Putative segment polarity protein dishevelled homolog DVL1P1 (DVL1P1), Homo sapiens

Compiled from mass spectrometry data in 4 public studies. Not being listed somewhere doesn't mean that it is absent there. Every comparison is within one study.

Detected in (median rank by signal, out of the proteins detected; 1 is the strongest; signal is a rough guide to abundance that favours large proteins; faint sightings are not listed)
MAST109 cells; no. 3500 of 8700 (1 study)
KCNR cells; no. 3700 of 8700 (1 study)
SH-SY5Y cells; no. 4100 of 8100 (2 studies, 3800 to 4300)
Mast97 cells; no. 4300 of 8700 (1 study)
BE(2)-C cells; no. 5200 of 7400 (1 study)

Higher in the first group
human iPSC-derived cardiomyocytes | day 60 vs day 5 of maturation, cTnC D65A mutant | quantified only in D65A day 60 flat (n=3)
human MDA-MB-231 breast cancer cells | palbociclib (7 days) vs DMSO, in serum-containing medium | 1.7× (n=2)
human MDA-MB-231 breast cancer cells | palbociclib (7 days) vs DMSO, serum-free medium for the last 24 h | 1.4× (n=3)